**IVD Isovaleryl-CoA dehydrogenase in Chlorocebus sabaeus**

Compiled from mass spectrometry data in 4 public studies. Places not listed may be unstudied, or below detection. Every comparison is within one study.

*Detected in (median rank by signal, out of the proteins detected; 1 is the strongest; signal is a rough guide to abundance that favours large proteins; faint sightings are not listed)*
  Vero E6 cells: no. 910 of 5100 (2 studies, 750 to 1100)
  Vero E6 cells (Chlorocebus sabaeus with Severe acute respiratory syndrome coronavirus 2): no. 910 of 4400 (3 studies, 720 to 1600)
  COS-7 cells: no. 4800 of 7900 (1 study)